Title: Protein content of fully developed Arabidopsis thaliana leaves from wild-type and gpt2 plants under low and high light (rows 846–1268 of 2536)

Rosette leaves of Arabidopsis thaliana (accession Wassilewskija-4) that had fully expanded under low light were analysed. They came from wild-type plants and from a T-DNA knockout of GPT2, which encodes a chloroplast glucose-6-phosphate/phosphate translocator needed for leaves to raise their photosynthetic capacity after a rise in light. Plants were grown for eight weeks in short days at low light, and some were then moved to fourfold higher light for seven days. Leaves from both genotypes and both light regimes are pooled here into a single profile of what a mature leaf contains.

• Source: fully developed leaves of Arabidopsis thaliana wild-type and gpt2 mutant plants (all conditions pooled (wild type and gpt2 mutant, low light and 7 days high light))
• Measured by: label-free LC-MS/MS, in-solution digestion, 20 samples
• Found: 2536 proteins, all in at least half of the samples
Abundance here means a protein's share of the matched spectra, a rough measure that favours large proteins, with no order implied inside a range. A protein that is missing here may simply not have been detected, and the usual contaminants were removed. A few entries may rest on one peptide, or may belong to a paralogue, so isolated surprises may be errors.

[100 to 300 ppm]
Symbol	Protein id	Protein name
AAE15	Q8W471	Long-chain-fatty-acid--[acyl-carrier-protein] ligase AEE15, chloroplastic
AAE7	Q8VZF1	Acetate/butyrate--CoA ligase AAE7, peroxisomal
ABCB28	Q8LPQ6	ABC transporter B family member 28
ABCC14	Q9LZJ5	ABC transporter C family member 14
ABCI6	Q9CAF5	ABC transporter I family member 6, chloroplastic
ABCI7	Q9LQK7	Protein ABCI7, chloroplastic
ACBP6	P57752	Acyl-CoA-binding domain-containing protein 6
ACCT2	Q8S4Y1	Acetyl-CoA acetyltransferase 2
ACD6	Q8LPS2	Protein ACCELERATED CELL DEATH 6
ACLA-3	O80526	ATP-citrate synthase alpha chain protein 3
ACO4	Q06588	1-aminocyclopropane-1-carboxylate oxidase 4
ACP4	Q9SW21	Acyl carrier protein 4, chloroplastic
ACR12	Q9LZ23	ACT domain-containing protein ACR12
ACX3	P0CZ23	Acyl-coenzyme A oxidase 3, peroxisomal
ADK2	Q9LZG0	Adenosine kinase 2
ADNT1	O04619	Mitochondrial adenine nucleotide transporter ADNT1
AHB2	O24521	Anaerobic nitrite reductase AHB2
AIM1	Q9ZPI6	Peroxisomal fatty acid beta-oxidation multifunctional protein AIM1
AIP1-2	Q9LV35	Actin-interacting protein 1-2
AIR12	Q94BT2	Auxin-induced in root cultures protein 12
ALDH2C4	Q56YU0	Aldehyde dehydrogenase family 2 member C4
ALDH6B2	Q0WM29	Methylmalonate-semialdehyde dehydrogenase [acylating], mitochondrial
ALDH7B4	Q9SYG7	Aldehyde dehydrogenase family 7 member B4
APP1	F4JQH3	Aminopeptidase P1
ARL8A	Q8VY57	ADP-ribosylation factor-like protein 8a
ASP3	P46644	Aspartate aminotransferase 3, chloroplastic
At1g06690	Q94A68	Uncharacterized oxidoreductase At1g06690, chloroplastic
At1g07750	AT1G07750	cupin family protein
At1g08110	Q8H0V3	Lactoylglutathione lyase
At1g09640	O04487	Probable elongation factor 1-gamma 1
At1g10510	AT1G10510	EMB2004 (EMBRYO DEFECTIVE 2004)
At1g18070	AT1G18070	T10F20.8 protein
AT1G21350	AT1G21350	antioxidant/ electron carrier/ oxidoreductase
At1g21440	AT1G21440	mutase family protein
At1g29470	Q6NPR7	Probable methyltransferase PMT24
At1g41830	AT1G41830	SKS6 (SKU5 Similar 6)
AT1G48860.2	AT1G48860.2	3-phosphoshikimate 1-carboxyvinyltransferase, putative / 5-enolpyruvylshikimate-3-phosphate, putative / EPSP synthase, putative
At1g52360/At3g15980	Q9C827	Coatomer subunit beta'-2
At1g54220	Q5M729	Dihydrolipoyllysine-residue acetyltransferase component 3 of pyruvate dehydrogenase complex, mitochondrial
At1g54500	AT1G54500	rubredoxin family protein
At1g54690	Q9S9K7	Probable histone H2AXb
AT1G55450	AT1G55450	embryo-abundant protein-related
At1g60710	Q93ZN2	Probable aldo-keto reductase 4
At1g62020	Q94A40	Coatomer subunit alpha-1
At1g66430	Q9C524	Probable fructokinase-6, chloroplastic
At1g73110	AT1G73110	ribulose bisphosphate carboxylase/oxygenase activase, putative / RuBisCO activase, putative
AT1G74910.1	AT1G74910.1	ADP-glucose pyrophosphorylase family protein
At1g75280	P52577	Isoflavone reductase homolog P3
At1g78850	Q9ZVA4	EP1-like glycoprotein 3
At2g03510	AT2G03510	band 7 family protein
At2g21385	AT2G21385	unknown protein.
At2g21620	AT2G21620	RD2 (RESPONSIVE TO DESSICATION 2)
At2g22230	AT2G22230	beta-hydroxyacyl-ACP dehydratase, putative
At2g23120	AT2G23120	Late embryogenesis abundant protein, group 6
At2g24420	AT2G24420	AT2G24420 protein
At2g26340	AT2G26340	similar to unnamed protein product
AT2G30200.1	AT2G30200.1	[acyl-carrier-protein] S-malonyltransferase/ binding / catalytic/ transferase
At2g32520	AT2G32520	dienelactone hydrolase family protein
At2g33210	Q8L7B5	Chaperonin CPN60-like 1, mitochondrial
At2g35010	O64764	Thioredoxin O1, mitochondrial
At2g35040	AT2G35040	AICARFT/IMPCHase bienzyme family protein
At2g36145	AT2G36145	similar to unnamed protein product
At2g37500	Q9ZUR7	Arginine biosynthesis bifunctional protein ArgJ, chloroplastic
AT2G37620.1	AT2G37620.1	
At2g40660	AT2G40660	tRNA-binding region domain-containing protein
At2g42690	Q9SJI7	Phospholipase A1-IIdelta
At2g44640	AT2G44640	similar to PDE320 (PIGMENT DEFECTIVE 320)
At2g45180	AT2G45180	protease inhibitor/seed storage/lipid transfer protein (LTP) family protein
At3g02730	Q9XFH8	Thioredoxin F1, chloroplastic
At3g02880	Q9M8T0	Probable inactive receptor kinase At3g02880
At3g04600	Q9SR15	Tryptophan--tRNA ligase, cytoplasmic
AT3G07720.1	AT3G07720.1	kelch repeat-containing protein
At3g11710	Q9ZPI1	Lysine--tRNA ligase, cytoplasmic
At3g12800	Q9LTV6	Peroxisomal 2,4-dienoyl-CoA reductase [(3E)-enoyl-CoA-producing]
At3g17020	AT3G17020	universal stress protein (USP) family protein
At3g17930	AT3G17930	similar to unknown
AT3G23700.1	AT3G23700.1	S1 RNA-binding domain-containing protein
At3g27570	AT3G27570	Sucrase/ferredoxin-like family protein
At3g28270	Q9LHD9	UPF0496 protein At3g28270
At3g29185	AT3G29185	Uncharacterized protein At3g29185
At3g49470	Q94JX9	Nascent polypeptide-associated complex subunit alpha-like protein 2
At3g57050	P53780	Cystathionine beta-lyase, chloroplastic
At3g57890	AT3G57890	TBCC domain-containing protein 1
AT3G61820.1	AT3G61820.1	aspartyl protease family protein
At3g61870	AT3G61870	similar to unknown
At3g62360	AT3G62360	carbohydrate binding
At3g62530	AT3G62530	ARM repeat superfamily protein
At4g09040	AT4G09040	RNA recognition motif (RRM)-containing protein
AT4G10060.1	AT4G10060.1	catalytic
At4g10320	F4JLM5	Isoleucine--tRNA ligase, cytoplasmic
AT4G12290.1	AT4G12290.1	copper amine oxidase, putative
At4g12830	AT4G12830	hydrolase, alpha/beta fold family protein
At4g13200	Q8LDV3	Uncharacterized protein At4g13200, chloroplastic
At4g13500	AT4G13500	unknown protein
At4g15545	Q93W28	Uncharacterized protein At4g15545
AT4G17100.1	AT4G17100.1	
At4g17830	Q9C5C4	Acetylornithine deacetylase
At4g24930	Q9SW33	Thylakoid lumenal 17.9 kDa protein, chloroplastic
At4g25900	AT4G25900	aldose 1-epimerase family protein
At4g27700	Q94A65	Rhodanese-like domain-containing protein 14, chloroplastic
At4g29120	Q9SZE1	Probable 3-hydroxyisobutyrate dehydrogenase-like 1, mitochondrial
At4g29670	Q8LCT3	Thioredoxin-like 2-2, chloroplastic
At4g30010	AT4G30010	similar to unknown
At4g31490	Q9SV20	Coatomer subunit beta-2
At4g33500	Q93V88	Probable protein phosphatase 2C 62
At4g33760	F4JJT9	Aspartate--tRNA ligase, chloroplastic/mitochondrial
At4g37300	AT4G37300	MEE59 (maternal effect embryo arrest 59)
At5g01650	AT5G01650	macrophage migration inhibitory factor family protein / MIF family protein
AT5G03880.1	AT5G03880.1	Thioredoxin family protein
At5g07030	AT5G07030	pepsin A
AT5G08570.1	AT5G08570.1	pyruvate kinase, putative
At5g10920	Q9LEU8	Argininosuccinate lyase, chloroplastic
At5g13850	Q6ICZ8	Nascent polypeptide-associated complex subunit alpha-like protein 3
At5g13980	Q8LPJ3	Probable alpha-mannosidase At5g13980
At5g14590	Q8LPJ5	Isocitrate dehydrogenase [NADP], chloroplastic/mitochondrial
At5g17530	AT5G17530	phosphoglucosamine mutase family protein
At5g19370	Q93WI0	Rhodanese-like/PpiC domain-containing protein 12, chloroplastic
AT5G19820.1	AT5G19820.1	EMB2734 (EMBRYO DEFECTIVE 2734)
At5g20140	AT5G20140	SOUL heme-binding family protein
At5g22620	Q9FNJ9	Probable 2-carboxy-D-arabinitol-1-phosphatase
At5g24165	AT5G24165	unknown protein
At5g24490	AT5G24490	30S ribosomal protein, putative
At5g26710	O82462	Glutamate--tRNA ligase, cytoplasmic
At5g35970	AT5G35970	DNA-binding protein, putative
AT5G36210.1	AT5G36210.1	serine-type peptidase
At5g39410	Q8LGI2	Probable mitochondrial saccharopine dehydrogenase-like oxidoreductase At5g39410
At5g39570	Q9FKA5	Uncharacterized protein At5g39570
At5g39590	AT5G39590	similar to unnamed protein product
At5g43830	AT5G43830	Aluminium induced protein with YGL and LRDR motifs
At5g47840	Q9FIJ7	Adenylate kinase 2, chloroplastic
At5g48220	AT5G48220	indole-3-glycerol phosphate synthase, putative
At5g48960	AT5G48960	5' nucleotidase family protein
At5g52840	Q9FLX7	Probable NADH dehydrogenase [ubiquinone] 1 alpha subcomplex subunit 5, mitochondrial
At5g53140	Q94AT1	Probable protein phosphatase 2C 76
AT5G56350.1	AT5G56350.1	pyruvate kinase, putative
AT5G62690.1	AT5G62690.1	
At5g64380	AT5G64380	fructose-1,6-bisphosphatase family protein
At5g64460	Q9FGF0	Phosphoglycerate mutase-like protein 1
ATJ3	Q94AW8	Chaperone protein dnaJ 3
ATX1	Q94BT9	Copper transport protein ATX1
BAM5	P25853	Beta-amylase 5
BCAT3	Q9M401	Branched-chain-amino-acid aminotransferase 3, chloroplastic
BCCP1	Q42533	Biotin carboxyl carrier protein of acetyl-CoA carboxylase 1, chloroplastic
BGAL6	Q9FFN4	Beta-galactosidase 6
BGAL8	Q9SCV4	Beta-galactosidase 8
BOLA4	Q9LF68	Protein BOLA4, chloroplastic/mitochondrial
BPA1	Q9LFD5	Binding partner of ACD11 1
BXL6	Q9LXA8	Probable beta-D-xylosidase 6
BXL7	Q9SGZ5	Probable beta-D-xylosidase 7
CAD4	P48523	Cinnamyl alcohol dehydrogenase 4
CAP1	O65902	Cyclase-associated protein 1
CARA	Q9LVW7	Carbamoyl phosphate synthase small chain, chloroplastic
CATHB3	Q94K85	Cathepsin B-like protease 3
CCOAOMT1	O49499	Caffeoyl-CoA O-methyltransferase 1
CCT2	Q940P8	T-complex protein 1 subunit beta
CCT3	Q84WV1	T-complex protein 1 subunit gamma
CCT4	Q9LV21	T-complex protein 1 subunit delta
CEQORH	Q9SV68	Chloroplast envelope quinone oxidoreductase homolog
CGS1	P55217	Cystathionine gamma-synthase 1, chloroplastic
CHC2	Q0WLB5	Clathrin heavy chain 2
CHL	Q9STS7	Chloroplastic lipocalin
CHLD	Q9SJE1	Magnesium-chelatase subunit ChlD, chloroplastic
CLPD	P42762	Chaperone protein ClpD, chloroplastic
CLPP2	Q9FN42	ATP-dependent Clp protease proteolytic subunit 2, mitochondrial
CLPP6	Q9SAA2	ATP-dependent Clp protease proteolytic subunit 6, chloroplastic
CLPT1	Q93WL3	ATP-dependent Clp protease ATP-binding subunit CLPT1, chloroplastic
CLPT2	Q8GW78	ATP-dependent Clp protease ATP-binding subunit CLPT2, chloroplastic
CML27	Q9LE22	Probable calcium-binding protein CML27
CP31B	Q9FGS0	RNA-binding protein CP31B, chloroplastic
CPK3	Q42479	Calcium-dependent protein kinase 3
CPN60B2	Q9LJE4	Chaperonin 60 subunit beta 2, chloroplastic
CSD1	P24704	Superoxide dismutase [Cu-Zn] 1
CSY4	P20115	Citrate synthase 4, mitochondrial
CURT1C	Q9M812	Protein CURVATURE THYLAKOID 1C, chloroplastic
CXE12	Q9SMN0	Probable carboxylesterase 12
CYC1-1	Q9LK29	Cytochrome c1 1, heme protein, mitochondrial
CYP19-3	Q38867	Peptidyl-prolyl cis-trans isomerase CYP19-3
CYP26-2	F4HTT6	Peptidyl-prolyl cis-trans isomerase CYP26-2, chloroplastic
CYP28	O65220	Peptidyl-prolyl cis-trans isomerase CYP28, chloroplastic
CYP37	P82869	Peptidyl-prolyl cis-trans isomerase CYP37, chloroplastic
CYS1	Q945Q1	Cysteine proteinase inhibitor 1
CYS4	Q84WT8	Cysteine proteinase inhibitor 4
CYS6	Q8H0X6	Cysteine proteinase inhibitor 6
CYSD2	Q9SXS7	Bifunctional L-3-cyanoalanine synthase/cysteine synthase D2
CYT1	O22287	Mannose-1-phosphate guanylyltransferase 1
CYTB5-E	Q42342	Cytochrome b5 isoform E
DCD	F4HYF3	Bifunctional D-cysteine desulfhydrase/1-aminocyclopropane-1-carboxylate deaminase, mitochondrial
DEGP2	O82261	Protease Do-like 2, chloroplastic
DEGP8	Q9LU10	Protease Do-like 8, chloroplastic
DGR2	Q94F20	Protein DUF642 L-GALACTONO-1,4-LACTONE-RESPONSIVE GENE 2
DIM	Q39085	Delta(24)-sterol reductase
DIT1	Q9LXV3	Dicarboxylate transporter 1, chloroplastic
DIT2-1	Q9FMF7	Dicarboxylate transporter 2.1, chloroplastic
DJ1B	Q9MAH3	Protein DJ-1 homolog B
DSK2B	Q9SII8	Ubiquitin domain-containing protein DSK2b
EBM	Q75W54	Mannosylglycoprotein endo-beta-mannosidase
EDD1	Q8L785	Glycine--tRNA ligase, chloroplastic/mitochondrial 2
EIF(ISO)4G1	Q93ZT6	Eukaryotic translation initiation factor isoform 4G-1
EIF2B	Q41969	Eukaryotic translation initiation factor 2 subunit beta
EMB1027	O23247	Arginine--tRNA ligase, chloroplastic/mitochondrial
EMB2247	F4KE63	Valine--tRNA ligase, chloroplastic/mitochondrial 2
ESM1	Q9LJG3	GDSL esterase/lipase ESM1
FAB2	O22832	Stearoyl-[acyl-carrier-protein] 9-desaturase 7, chloroplastic
FAP1	Q9M1X2	Fatty-acid-binding protein 1
FAX3	Q9ZVH7	Protein FATTY ACID EXPORT 3, chloroplastic
FDC1	O23344	Ferredoxin C 1, chloroplastic
FKBP13	Q9SCY2	Peptidyl-prolyl cis-trans isomerase FKBP13, chloroplastic
FKBP17-2	Q9LDY5	Peptidyl-prolyl cis-trans isomerase FKBP17-2, chloroplastic
FKFBP	Q9MB58	6-phosphofructo-2-kinase/fructose-2,6-bisphosphatase
FLA1	Q9FM65	Fasciclin-like arabinogalactan protein 1
FLU	Q940U6	Protein FLUORESCENT IN BLUE LIGHT, chloroplastic
FQR1	Q9LSQ5	NAD(P)H dehydrogenase (quinone) FQR1
FTRA2	Q8LBP6	Ferredoxin-thioredoxin reductase subunit A2, chloroplastic
FTRC	Q9SJ89	Ferredoxin-thioredoxin reductase catalytic chain, chloroplastic
FZL	Q1KPV0	Probable transmembrane GTPase FZO-like, chloroplastic
GAL1	Q9SEE5	Galactokinase
GAMMACAL1	Q9FMV1	Gamma carbonic anhydrase-like 1, mitochondrial
GAPC1	P25858	Glyceraldehyde-3-phosphate dehydrogenase GAPC1, cytosolic
GC1	Q9SJU9	Epimerase family protein SDR39U1 homolog, chloroplastic
GER3	P94072	Germin-like protein subfamily 3 member 3
GET3B	A1L4Y1	ATPase GET3B
GGAT2	Q9S7E9	Glutamate--glyoxylate aminotransferase 2
GLY3	Q9C8L4	Persulfide dioxygenase ETHE1 homolog, mitochondrial
GPX2	O04922	Probable glutathione peroxidase 2
GRF4	P46077	14-3-3-like protein GF14 phi
GRF5	P42645	14-3-3-like protein GF14 upsilon
GRF7	Q96300	14-3-3-like protein GF14 nu
GRXS14	Q84Y95	Monothiol glutaredoxin-S14, chloroplastic
GSTF6	P42760	Glutathione S-transferase F6
GSTU17	Q9FUS8	Glutathione S-transferase U17
HACL	Q9LF46	2-hydroxyacyl-CoA lyase
HCF101	Q6STH5	Fe-S cluster assembly factor HCF101, chloroplastic
HISN1B	Q8GSJ1	ATP phosphoribosyltransferase 2, chloroplastic
HISN8	Q9C5U8	Histidinol dehydrogenase, chloroplastic
HOL1	Q0WP12	Thiocyanate methyltransferase 1
HOP2	Q5XEP2	Hsp70-Hsp90 organizing protein 2
HP30-1	Q9SCK3	Chloroplastic import inner membrane translocase subunit HP30-1
HS1	Q9LUV2	Stress-response A/B barrel domain-containing protein HS1
HSBP	Q8GW48	Heat shock factor-binding protein
HTR2	P59226	Histone H3.1
IDH1	Q8LFC0	Isocitrate dehydrogenase [NAD] regulatory subunit 1, mitochondrial
IDH5	Q945K7	Isocitrate dehydrogenase [NAD] catalytic subunit 5, mitochondrial
IDH6	Q8LG77	Isocitrate dehydrogenase [NAD] catalytic subunit 6, mitochondrial
IGPS	P49572	Indole-3-glycerol phosphate synthase, chloroplastic
IMDH2	P93832	3-isopropylmalate dehydrogenase 2, chloroplastic
IMPA2	F4JL11	Importin subunit alpha-2
ISA3	Q9M0S5	Isoamylase 3, chloroplastic
ISPD	P69834	2-C-methyl-D-erythritol 4-phosphate cytidylyltransferase, chloroplastic
ISPE	O81014	4-diphosphocytidyl-2-C-methyl-D-erythritol kinase, chloroplastic
ISPH	Q94B35	4-hydroxy-3-methylbut-2-enyl diphosphate reductase, chloroplastic
KLCR2	Q9LII8	Protein KINESIN LIGHT CHAIN-RELATED 2
LACS8	Q9SJD4	Long chain acyl-CoA synthetase 8
LHCA5	Q9C639	Photosystem I chlorophyll a/b-binding protein 5, chloroplastic
LIL3.1	Q9SYX1	Light-harvesting complex-like protein 3 isotype 1, chloroplastic
LIL3.2	Q6NKS4	Light-harvesting complex-like protein 3 isotype 2, chloroplastic
LPA3	Q8H0W0	Protein LPA3
LSF1	F4J117	Phosphoglucan phosphatase LSF1, chloroplastic
MDAR4	Q9LK94	Monodehydroascorbate reductase 4, peroxisomal
MIRO1	Q8RXF8	Mitochondrial Rho GTPase 1
MKK2	Q9S7U9	Mitogen-activated protein kinase kinase 2
MLP423	Q93VR4	MLP-like protein 423
MLP43	Q9SSK5	MLP-like protein 43
MPC4	O49636	Mitochondrial pyruvate carrier 4
MPH1	Q9FL44	Protein MAINTENANCE OF PSII UNDER HIGH LIGHT 1
MSRB2	Q9C5C8	Peptide methionine sulfoxide reductase B2, chloroplastic
MT-CYB	P42792	Cytochrome b
MTHFR2	O80585	Methylenetetrahydrofolate reductase (NADH) 2
NAD7	P93306	NADH dehydrogenase [ubiquinone] iron-sulfur protein 2
NAP1;2	Q9ZUP3	Nucleosome assembly protein 1;2
NDC1	Q8GXR9	Alternative NAD(P)H-ubiquinone oxidoreductase C1, chloroplastic/mitochondrial
ndhI	P56755	NAD(P)H-quinone oxidoreductase subunit I, chloroplastic
ndhJ	P56754	NAD(P)H-quinone oxidoreductase subunit J, chloroplastic
ndhK	P56756	NAD(P)H-quinone oxidoreductase subunit K, chloroplastic
ndhM	Q2V2S7	NAD(P)H-quinone oxidoreductase subunit M, chloroplastic
ndhN	Q9LVM2	NAD(P)H-quinone oxidoreductase subunit N, chloroplastic
ndhU	Q84VQ4	NAD(P)H-quinone oxidoreductase subunit U, chloroplastic
NEET	Q9FLI7	CDGSH iron-sulfur domain-containing protein NEET
NIA2	P11035	Nitrate reductase [NADH] 2
NLP3	Q8RUF8	Omega-amidase, chloroplastic
NMT1	Q9LTR9	Glycylpeptide N-tetradecanoyltransferase 1
NQR	Q9LK88	NADPH:quinone oxidoreductase
NRP1	Q9ZQ80	Nodulin-related protein 1
NSF	Q9M0Y8	Vesicle-fusing ATPase
NTR2	Q39242	Thioredoxin reductase 2
OASC	Q43725	Cysteine synthase, mitochondrial
OPR1	Q8LAH7	12-oxophytodienoate reductase 1
OPR3	Q9FUP0	12-oxophytodienoate reductase 3
ORP3C	Q93Y40	Oxysterol-binding protein-related protein 3C
OTC	O50039	Ornithine transcarbamylase, chloroplastic
OVA1	Q9M2T9	Methionine--tRNA ligase, chloroplastic/mitochondrial
OVA2	Q8RXK8	Isoleucine--tRNA ligase, chloroplastic/mitochondrial
OVA7	Q8RWT8	Serine--tRNA ligase, chloroplastic/mitochondrial
P2	Q39173	NADP-dependent alkenal double bond reductase P2
PAA2	O81147	Proteasome subunit alpha type-6-B
PAB	Q94JY0	Protein IN CHLOROPLAST ATPASE BIOGENESIS, chloroplastic
PAB4	O22173	Polyadenylate-binding protein 4
PAC1	O81148	Proteasome subunit alpha type-4-A
PAE7	Q940J8	Pectin acetylesterase 7
PAG1	O23715	Proteasome subunit alpha type-3
PAP26	Q949Y3	Bifunctional purple acid phosphatase 26
PAT1	Q02166	Anthranilate phosphoribosyltransferase, chloroplastic
PATL4	Q94C59	Patellin-4
PCS1	Q9S7Z3	Glutathione gamma-glutamylcysteinyltransferase 1
PDF1B	Q9FUZ2	Peptide deformylase 1B, chloroplastic/mitochondrial
PDH-E1 ALPHA	O24457	Pyruvate dehydrogenase E1 component subunit alpha-3, chloroplastic
PER42	Q9SB81	Peroxidase 42
PFK7	Q9C5J7	ATP-dependent 6-phosphofructokinase 7
PGD3	Q9FFR3	6-phosphogluconate dehydrogenase, decarboxylating 3, chloroplastic
PGDH1	O49485	D-3-phosphoglycerate dehydrogenase 1, chloroplastic
PGDH2	O04130	D-3-phosphoglycerate dehydrogenase 2, chloroplastic
PGIC	P34795	Glucose-6-phosphate isomerase, cytosolic
PGIP2	Q9M5J8	Polygalacturonase inhibitor 2
PHB2	Q9ZNT7	Prohibitin-2, mitochondrial
PHB3	O04331	Prohibitin-3, mitochondrial
PIFI	Q9LVZ5	Protein POST-ILLUMINATION CHLOROPHYLL FLUORESCENCE INCREASE, chloroplastic
PKP1	Q9LIK0	Plastidial pyruvate kinase 1, chloroplastic
PLAT2	Q9SIE7	PLAT domain-containing protein 2
PLGG1	Q9FVQ4	Plastidal glycolate/glycerate translocator 1, chloroplastic
PMD2	Q9SHJ6	Peroxisomal and mitochondrial division factor 2
PMDH1	O82399	Malate dehydrogenase 1, peroxisomal
PMI1	Q9C8E6	Protein PLASTID MOVEMENT IMPAIRED 1
PNSL2	Q9XI73	Photosynthetic NDH subunit of lumenal location 2, chloroplastic
PNSL4	Q9SCY3	Photosynthetic NDH subunit of lumenal location 4, chloroplastic
PP2AA1	Q38845	Serine/threonine-protein phosphatase 2A 65 kDa regulatory subunit A alpha isoform
PPA2	P21216	Soluble inorganic pyrophosphatase 2
PPD5	P82715	PsbP domain-containing protein 5, chloroplastic
PRF1	Q42449	Profilin-1
PRP19B	O22785	Pre-mRNA-processing factor 19 homolog 2
PSAK	Q9SUI5	Photosystem I reaction center subunit psaK, chloroplastic
psbF	P62095	Cytochrome b559 subunit beta
PSRP5	Q9LER7	Large ribosomal subunit protein cL37
PTAC5	A1A6M1	Protein disulfide isomerase pTAC5, chloroplastic
PU1	Q8GTR4	Pullulanase 1, chloroplastic
PUMP1	O81845	Mitochondrial uncoupling protein 1
PURA1	Q9SKZ1	Transcription factor Pur-alpha 1
PYD1	Q9LVI9	Dihydropyrimidine dehydrogenase (NADP(+)), chloroplastic
PYRB	P49077	Aspartate carbamoyltransferase, chloroplastic
RABG3F	Q9LS94	Ras-related protein RABG3f
RAF1.1	Q9LKR8	Rubisco accumulation factor 1.1, chloroplastic
RAF1.2	Q9SR19	Rubisco accumulation factor 1.2, chloroplastic
REC2	F4JKH6	Protein REDUCED CHLOROPLAST COVERAGE 2
RGGB	O23593	RGG repeats nuclear RNA binding protein B
RHD3	P93042	Protein ROOT HAIR DEFECTIVE 3
RP1	O49562	Pyruvate, phosphate dikinase regulatory protein 1, chloroplastic
RPL13	Q9SYL9	Large ribosomal subunit protein uL13c
rpl16	P56793	Large ribosomal subunit protein uL16c
RPL17	Q9M385	Large ribosomal subunit protein bL17c
RPL18	Q9SX68	Large ribosomal subunit protein uL18c
rpl20	P56794	Large ribosomal subunit protein bL20c
rpl22	P56795	Large ribosomal subunit protein uL22c
RPL24B	P38666	Large ribosomal subunit protein eL24y
RPL27	Q9FLN4	Large ribosomal subunit protein bL27c
RPL28	O22795	Large ribosomal subunit protein bL28c
RPL30C	Q9LSA3	Large ribosomal subunit protein eL30x
RPL35B	O80626	Large ribosomal subunit protein uL29y
RPN11	Q9LT08	26S proteasome non-ATPase regulatory subunit 14 homolog
RPN5A	Q9FIB6	26S proteasome non-ATPase regulatory subunit 12 homolog A
RPN7	Q93Y35	26S proteasome non-ATPase regulatory subunit 6 homolog
RPP2B	Q9SLF7	Large ribosomal subunit protein P2y
RPS10C	Q9LTF2	Small ribosomal subunit protein eS10x
RPS12A	Q9S9P1	Small ribosomal subunit protein eS12z
RPS15AA	P42798	Small ribosomal subunit protein uS8z/uS8w
RPS16C	Q42340	Small ribosomal subunit protein uS9x
rps19	P56808	Small ribosomal subunit protein uS19c
RPS19C	Q9FNP8	Small ribosomal subunit protein eS19x
RPS20A	P49200	Small ribosomal subunit protein uS10z/uS10x
RPS23B	P49201	Small ribosomal subunit protein uS12y
RPS2B	Q93VB8	Small ribosomal subunit protein uS5y/uS5u/uS5v
RPS7C	Q8LD03	Small ribosomal subunit protein eS7x
RPT1A	Q9SSB5	26S proteasome regulatory subunit 7 homolog A
RPT3	Q9SEI4	26S proteasome regulatory subunit 6B homolog
RTNLB1	Q9SUR3	Reticulon-like protein B1
SAL1	Q42546	3'(2'),5'-bisphosphate nucleotidase 1
SAM1	P23686	S-adenosylmethionine synthase 1
SAM2	P17562	S-adenosylmethionine synthase 2
SBT4.1	F4IG09	Subtilisin-like protease SBT4.1
SOT16	Q9C9D0	Cytosolic sulfotransferase 16
SOT18	Q9C9C9	Cytosolic sulfotransferase 18
SPDSYN1	Q9ZUB3	Spermidine synthase 1
SPPA	Q9C9C0	Serine protease SPPA, chloroplastic
SPR1	Q9SJW3	Protein SPIRAL1
SSL4	Q9SD07	Protein STRICTOSIDINE SYNTHASE-LIKE 4
SSU1	Q9ZW85	3-isopropylmalate dehydratase small subunit 1
STR10	Q9SR92	Rhodanese-like domain-containing protein 10
STR2	Q24JL3	Thiosulfate/3-mercaptopyruvate sulfurtransferase 2
STR9	O48529	Rhodanese-like domain-containing protein 9, chloroplastic
SUR1	Q9SIV0	S-alkyl-thiohydroximate lyase SUR1
SYNO	O48593	Asparagine--tRNA ligase, chloroplastic/mitochondrial
SYP71	Q9SF29	Syntaxin-71
TIC20-II	O82251	Protein TIC 20-II, chloroplastic
TIC214	P56785	Protein TIC 214
TIF3A1	Q9LD55	Eukaryotic translation initiation factor 3 subunit A
TIF3B1	Q9C5Z1	Eukaryotic translation initiation factor 3 subunit B
TIF3H1	Q9C5Z2	Eukaryotic translation initiation factor 3 subunit H
TIF3I1	Q38884	Eukaryotic translation initiation factor 3 subunit I
TMN12	F4JRE0	Transmembrane 9 superfamily member 12
TPL	Q94AI7	Protein TOPLESS
TSN1	Q8VZG7	Ribonuclease TUDOR 1
TUBB7	P29515	Tubulin beta-7 chain
TWN2	P93736	Valine--tRNA ligase, mitochondrial 1
UBC36	Q9FZ48	Ubiquitin-conjugating enzyme E2 36
UBP12	Q9FPT1	Ubiquitin C-terminal hydrolase 12
UCR1-2	Q9LYR2	Cytochrome b-c1 complex subunit Rieske-2, mitochondrial
UGT72B1	Q9M156	UDP-glycosyltransferase 72B1
UGT75C1	Q0WW21	UDP-glycosyltransferase 75C1
UGT79B2	Q9T080	UDP-glycosyltransferase 79B2
UGT88A1	Q9LK73	UDP-glycosyltransferase 88A1
UPP	Q9M336	Uracil phosphoribosyltransferase, chloroplastic
UXS3	Q9FIE8	UDP-glucuronic acid decarboxylase 3
VAMP711	O49377	Vesicle-associated membrane protein 711
VCS	Q9LTT8	Enhancer of mRNA-decapping protein 4
VEP1	Q9STX2	3-oxo-Delta(4,5)-steroid 5-beta-reductase
VHA-B2	Q9SZN1	V-type proton ATPase subunit B2
VHA-F	Q9ZQX4	V-type proton ATPase subunit F
VLN3	O81645	Villin-3
VLN4	O65570	Villin-4
VSR3	O80977	Vacuolar-sorting receptor 3
VTE1	Q94FY7	Tocopherol cyclase, chloroplastic
WIN1	Q9M8M7	Acetylornithine aminotransferase, chloroplastic/mitochondrial
XTH24	P24806	Xyloglucan endotransglucosylase/hydrolase protein 24
XTH4	Q39099	Xyloglucan endotransglucosylase/hydrolase protein 4
XYLA	Q9FKK7	Xylose isomerase
YMF19	P93303	ATP synthase protein YMF19